FAM49B, Uncharacterized protein in Sus scrofa

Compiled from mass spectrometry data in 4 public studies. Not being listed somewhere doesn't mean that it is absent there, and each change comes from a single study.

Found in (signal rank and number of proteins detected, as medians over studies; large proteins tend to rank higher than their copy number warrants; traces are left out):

- peripheral blood mononuclear cells | #480 of 2800 (1 study)
- jejunum | #1200 of 3500 (1 study)
- left atrium | #1600 of 5200 (1 study)
- right ventricle | #1600 of 5000 (1 study)
- ileum | #1300 of 3300 (1 study)
- right atrium | #1700 of 5200 (1 study)
- duodenum | #1500 of 3500 (1 study)
- left ventricle | #1800 of 5000 (1 study)
- cecum | #2000 of 3500 (1 study)
- distal colon | #2100 of 3200 (1 study)
- proximal colon | #2200 of 3500 (1 study)
- granulosa cells | #2600 of 4300 (1 study)